**4-Feruloylquinic acid**

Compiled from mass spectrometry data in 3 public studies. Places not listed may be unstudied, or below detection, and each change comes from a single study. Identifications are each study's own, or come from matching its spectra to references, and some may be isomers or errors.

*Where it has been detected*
- multiple tissues (Canna indica) | 1 study
- plant tissue (Coptis chinensis) | 1 study
- urine (Homo sapiens) | 1 study
- plant tissue (Ilex latifolia) | 1 study
- mixed tissues (Oryza sativa) | 1 study
- plant tissue (Phyllostachys edulis) | 1 study
- plant tissue (Stemona japonica) | 1 study
- plant tissue (Tamarindus indica) | 1 study
- kernel (Zea mays) | 1 study